== Protein abundance in human LP-1 multiple myeloma cells carrying an empty overexpression vector [1-214 of 8136] ==

LP-1 is a human multiple myeloma cell line of plasma cell origin. These cells carry an empty overexpression vector. They are the control for LP-1 cells overexpressing the ubiquitin-conjugating enzyme UBE2Q1, and whole-cell lysates were analysed by label-free data-independent mass spectrometry.

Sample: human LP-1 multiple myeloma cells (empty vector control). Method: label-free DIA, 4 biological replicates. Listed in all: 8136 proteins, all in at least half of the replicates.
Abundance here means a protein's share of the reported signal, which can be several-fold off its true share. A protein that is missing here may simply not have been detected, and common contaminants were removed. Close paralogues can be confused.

PPIA Peptidyl-prolyl cis-trans isomerase A  19000 ppm
H2AX Histone H2AX  18000 ppm
ENO1 Alpha-enolase  17000 ppm
ACTG1 Actin, cytoplasmic 2  16000 ppm
MIF Macrophage migration inhibitory factor  13000 ppm
GAPDH Glyceraldehyde-3-phosphate dehydrogenase  12000 ppm
EEF1A1 Elongation factor 1-alpha 1  12000 ppm
HSP90B1 Endoplasmin  11000 ppm
TUBA4A Tubulin alpha-4A chain  10000 ppm
TUBB Tubulin beta chain  9500 ppm
PFN1 Profilin-1  9100 ppm
HSP90AB1 Heat shock protein HSP 90-beta  9100 ppm
TUBA1C Tubulin alpha-1C chain  8800 ppm
PKM Pyruvate kinase PKM  8600 ppm
HNRNPA2B1 Heterogeneous nuclear ribonucleoproteins A2/B1  8500 ppm
H2BC4 Histone H2B type 1-C/E/F/G/I  7800 ppm
TUBB4B Tubulin beta-4B chain  7300 ppm
ALDOA Fructose-bisphosphate aldolase A  6900 ppm
HSPA5 Endoplasmic reticulum chaperone BiP  6100 ppm
PRDX1 Peroxiredoxin-1  5800 ppm
HSPA8 Heat shock cognate 71 kDa protein  5600 ppm
LDHA L-lactate dehydrogenase A chain  5600 ppm
PGK1 Phosphoglycerate kinase 1  5200 ppm
PDIA6 Protein disulfide-isomerase A6  4800 ppm
MDH2 Malate dehydrogenase, mitochondrial  4800 ppm
VIM Vimentin  4700 ppm
YWHAZ 14-3-3 protein zeta/delta  4600 ppm
H2BC26 Histone H2B type 3-B  4400 ppm
PGAM1 Phosphoglycerate mutase 1  4200 ppm
HNRNPK Heterogeneous nuclear ribonucleoprotein K  3900 ppm
H2AC18 Histone H2A type 2-A  3700 ppm
ATP5F1B ATP synthase F(1) complex subunit beta, mitochondrial  3700 ppm
HLA-A HLA class I histocompatibility antigen, A alpha chain  3600 ppm
TPI1 Triosephosphate isomerase  3500 ppm
TMSB4X Thymosin beta-4  3400 ppm
NME1 Nucleoside diphosphate kinase A  3200 ppm
HSPD1 60 kDa heat shock protein, mitochondrial  3200 ppm
CFL1 Cofilin-1  3100 ppm
RAN GTP-binding nuclear protein Ran  3000 ppm
HNRNPA1 Heterogeneous nuclear ribonucleoprotein A1  3000 ppm
HSPE1 10 kDa heat shock protein, mitochondrial  3000 ppm
TRAP1 Heat shock protein 75 kDa, mitochondrial  3000 ppm
HNRNPC Heterogeneous nuclear ribonucleoproteins C1/C2  2900 ppm
RPL27A Large ribosomal subunit protein uL15  2900 ppm
HNRNPD Heterogeneous nuclear ribonucleoprotein D0  2800 ppm
LDHB L-lactate dehydrogenase B chain  2700 ppm
TUFM Elongation factor Tu, mitochondrial  2600 ppm
NCL Nucleolin  2600 ppm
DDX5 Probable ATP-dependent RNA helicase DDX5  2600 ppm
CLIC1 Chloride intracellular channel protein 1  2600 ppm
NPM1 Nucleophosmin  2500 ppm
NDRG1 Protein NDRG1  2500 ppm
C1QBP Complement component 1 Q subcomponent-binding protein, mitochondrial  2400 ppm
HMGB1 High mobility group protein B1  2400 ppm
GPI Glucose-6-phosphate isomerase  2400 ppm
GANAB Neutral alpha-glucosidase AB  2300 ppm
ATP5F1A ATP synthase F(1) complex subunit alpha, mitochondrial  2300 ppm
HLA-DRB1 HLA class II histocompatibility antigen, DRB1 beta chain  2300 ppm
EEF2 Elongation factor 2  2200 ppm
YWHAE 14-3-3 protein epsilon  2200 ppm
CALM1/CALM2/CALM3 Calmodulin-1  2100 ppm
SRSF3 Serine/arginine-rich splicing factor 3  2100 ppm
SOD1 Superoxide dismutase [Cu-Zn]  2100 ppm
TAGLN2 Transgelin-2  2100 ppm
PPIB Peptidyl-prolyl cis-trans isomerase B  2100 ppm
TPM4 Tropomyosin alpha-4 chain  2100 ppm
RPLP2 Large ribosomal subunit protein P2  2000 ppm
HNRNPDL Heterogeneous nuclear ribonucleoprotein D-like  2000 ppm
CALR Calreticulin  2000 ppm
H1-4 Histone H1.4  2000 ppm
PCBP2 Poly(rC)-binding protein 2  2000 ppm
RPL22 Large ribosomal subunit protein eL22  1900 ppm
HSP90AA1 Heat shock protein HSP 90-alpha  1900 ppm
HNRNPU Heterogeneous nuclear ribonucleoprotein U  1800 ppm
TMSB10 Thymosin beta-10  1800 ppm
TXN Thioredoxin  1800 ppm
P4HB Protein disulfide-isomerase  1800 ppm
CORO1A Coronin-1A  1800 ppm
TXNDC5 Thioredoxin domain-containing protein 5  1700 ppm
FABP5 Fatty acid-binding protein 5  1700 ppm
PDIA3 Protein disulfide-isomerase A3  1600 ppm
TKT Transketolase  1600 ppm
ACAT1 Acetyl-CoA acetyltransferase, mitochondrial  1600 ppm
PCBP1 Poly(rC)-binding protein 1  1600 ppm
RPSA Small ribosomal subunit protein uS2  1600 ppm
HLA-DRA HLA class II histocompatibility antigen, DR alpha chain  1600 ppm
RPL18 Large ribosomal subunit protein eL18  1500 ppm
RPS25 Small ribosomal subunit protein eS25  1500 ppm
RPS18 Small ribosomal subunit protein uS13  1500 ppm
LMNA Prelamin-A/C  1500 ppm
HNRNPM Heterogeneous nuclear ribonucleoprotein M  1500 ppm
MDH1 Malate dehydrogenase, cytoplasmic  1500 ppm
CNDP2 Cytosolic non-specific dipeptidase  1500 ppm
PRDX6 Peroxiredoxin-6  1500 ppm
SRSF4 Serine/arginine-rich splicing factor 4  1500 ppm
CACYBP Calcyclin-binding protein  1500 ppm
MSN Moesin  1400 ppm
STAT1 Signal transducer and activator of transcription 1-alpha/beta  1400 ppm
PRPF19 Pre-mRNA-processing factor 19  1400 ppm
HNRNPH1 Heterogeneous nuclear ribonucleoprotein H  1400 ppm
RPL6 Large ribosomal subunit protein eL6  1400 ppm
ALDOC Fructose-bisphosphate aldolase C  1400 ppm
EEF1G Elongation factor 1-gamma  1400 ppm
HNRNPA3 Heterogeneous nuclear ribonucleoprotein A3  1400 ppm
HSPA9 Stress-70 protein, mitochondrial  1400 ppm
RPS20 Small ribosomal subunit protein uS10  1400 ppm
PARP1 Poly [ADP-ribose] polymerase 1  1400 ppm
SRSF1 Serine/arginine-rich splicing factor 1  1400 ppm
TPM3 Tropomyosin 3  1300 ppm
SUB1 Activated RNA polymerase II transcriptional coactivator p15  1300 ppm
EEF1D Elongation factor 1-delta  1300 ppm
RPL12 Large ribosomal subunit protein uL11  1300 ppm
FKBP2 Peptidyl-prolyl cis-trans isomerase FKBP2  1300 ppm
YWHAG 14-3-3 protein gamma  1300 ppm
EEF1B2 Elongation factor 1-beta  1300 ppm
SFPQ Splicing factor, proline- and glutamine-rich  1300 ppm
RPS7 Small ribosomal subunit protein eS7  1300 ppm
AK2 Adenylate kinase 2, mitochondrial  1300 ppm
RPS21 Small ribosomal subunit protein eS21  1300 ppm
YBX1 Y-box-binding protein 1  1300 ppm
RCC2 Protein RCC2  1300 ppm
RPS27A Ubiquitin-ribosomal protein eS31 fusion protein  1200 ppm
PARK7 Parkinson disease protein 7  1200 ppm
CLTC Clathrin heavy chain 1  1200 ppm
RPLP1 Large ribosomal subunit protein P1  1200 ppm
H2AZ1/H2AZ2 Histone H2A.Z  1200 ppm
RPS8 Small ribosomal subunit protein eS8  1200 ppm
RPL13 Large ribosomal subunit protein eL13  1200 ppm
IMPDH2 Inosine-5'-monophosphate dehydrogenase 2  1200 ppm
PRDX5 Peroxiredoxin-5, mitochondrial  1200 ppm
RPL4 Large ribosomal subunit protein uL4  1200 ppm
PABPC1 Polyadenylate-binding protein 1  1200 ppm
HMGB2 High mobility group protein B2  1200 ppm
SNRPD3 Small nuclear ribonucleoprotein Sm D3  1200 ppm
AHNAK Neuroblast differentiation-associated protein AHNAK  1200 ppm
MYL6 Myosin light polypeptide 6  1200 ppm
RPL7A Large ribosomal subunit protein eL8  1100 ppm
RPL27 Large ribosomal subunit protein eL27  1100 ppm
H1-5 Histone H1.5  1100 ppm
RACK1 Small ribosomal subunit protein RACK1  1100 ppm
HNRNPR Heterogeneous nuclear ribonucleoprotein R  1100 ppm
RPL11 Large ribosomal subunit protein uL5  1100 ppm
H4C1 Histone H4  1100 ppm
SNU13 NHP2-like protein 1  1100 ppm
RPS28 Small ribosomal subunit protein eS28  1100 ppm
RPS14 Small ribosomal subunit protein uS11  1100 ppm
RPS16 Small ribosomal subunit protein uS9  1100 ppm
RPL29 Large ribosomal subunit protein eL29  1100 ppm
FDXR NADPH:adrenodoxin oxidoreductase, mitochondrial  1100 ppm
TRIM28 Transcription intermediary factor 1-beta  1100 ppm
MYH9 Myosin-9  1100 ppm
PRDX2 Peroxiredoxin-2  1100 ppm
STMN1 Stathmin  1100 ppm
RPS3 Small ribosomal subunit protein uS3  1100 ppm
RPL30 Large ribosomal subunit protein eL30  1100 ppm
ARHGDIA Rho GDP-dissociation inhibitor 1  1000 ppm
RPS4X Small ribosomal subunit protein eS4, X isoform  1000 ppm
PTGES3 Prostaglandin E synthase 3  1000 ppm
LGALS1 Galectin-1  1000 ppm
SNRPB Small nuclear ribonucleoprotein-associated proteins B and B'  1000 ppm
HNRNPL Heterogeneous nuclear ribonucleoprotein L  1000 ppm
RPL7 Large ribosomal subunit protein uL30  1000 ppm
AAR2 Protein AAR2 homolog  1000 ppm
CCT3 T-complex protein 1 subunit gamma  990 ppm
ANP32E Acidic leucine-rich nuclear phosphoprotein 32 family member E  990 ppm
RPS9 Small ribosomal subunit protein uS4  980 ppm
PSME1 Proteasome activator complex subunit 1  970 ppm
KHDRBS1 KH domain-containing, RNA-binding, signal transduction-associated protein 1  970 ppm
RPL10A Large ribosomal subunit protein uL1  960 ppm
SRSF7 Serine/arginine-rich splicing factor 7  960 ppm
RPL3 Large ribosomal subunit protein uL3  950 ppm
RPL36 Large ribosomal subunit protein eL36  950 ppm
G3BP1 Ras GTPase-activating protein-binding protein 1  950 ppm
RBMX RNA-binding motif protein, X chromosome  940 ppm
HDGF Hepatoma-derived growth factor  930 ppm
YWHAQ 14-3-3 protein theta  930 ppm
HSPA1A/HSPA1B Heat shock 70 kDa protein 1A  930 ppm
PTBP1 Polypyrimidine tract-binding protein 1  930 ppm
FBL rRNA 2'-O-methyltransferase fibrillarin  920 ppm
EIF4H Eukaryotic translation initiation factor 4H  920 ppm
PA2G4 Proliferation-associated protein 2G4  910 ppm
GEMIN4 Gem-associated protein 4  910 ppm
RPS12 Small ribosomal subunit protein eS12  910 ppm
PPA2 Inorganic pyrophosphatase 2, mitochondrial  910 ppm
RPS15A Small ribosomal subunit protein uS8  900 ppm
CCT4 T-complex protein 1 subunit delta  900 ppm
RPL21 Large ribosomal subunit protein eL21  870 ppm
STIP1 Stress-induced-phosphoprotein 1  870 ppm
PTBP2 Polypyrimidine tract-binding protein 2  860 ppm
RBBP7 Histone-binding protein RBBP7  860 ppm
PRDX3 Thioredoxin-dependent peroxide reductase, mitochondrial  850 ppm
FKBP1A Peptidyl-prolyl cis-trans isomerase FKBP1A  850 ppm
PRKCSH Glucosidase 2 subunit beta  840 ppm
FAU Ubiquitin-like FUBI-ribosomal protein eS30 fusion protein  840 ppm
DDX39A ATP-dependent RNA helicase DDX39A  830 ppm
HYOU1 Hypoxia up-regulated protein 1  830 ppm
CNTNAP4 Contactin-associated protein-like 4  830 ppm
SUMO2 Small ubiquitin-related modifier 2  830 ppm
EIF6 Eukaryotic translation initiation factor 6  820 ppm
RPL15 Large ribosomal subunit protein eL15  820 ppm
XRCC5 X-ray repair cross-complementing protein 5  820 ppm
SYNCRIP Heterogeneous nuclear ribonucleoprotein Q  810 ppm
CCT8 T-complex protein 1 subunit theta  810 ppm
RBBP4 Histone-binding protein RBBP4  800 ppm
RPS13 Small ribosomal subunit protein uS15  790 ppm
RPS27L Ribosomal protein eS27-like  790 ppm
RPL5 Large ribosomal subunit protein uL18  790 ppm
YWHAB 14-3-3 protein beta/alpha  780 ppm
KPNB1 Importin subunit beta-1  770 ppm
VCP Transitional endoplasmic reticulum ATPase  770 ppm
SLC25A5 ADP/ATP translocase 2  760 ppm
RPS3A Small ribosomal subunit protein eS1  760 ppm
BANF1 Barrier-to-autointegration factor  760 ppm
RPL14 Large ribosomal subunit protein eL14  750 ppm

Endoplasmin (HSP90B1) is among the ten most abundant proteins here, and BiP (HSPA5) and PDIA6 follow closely. This reflects the large secretory endoplasmic reticulum typical of plasma cells. Glycolytic enzymes, tubulins, histones and the MHC class I heavy chain HLA-A are also prominent.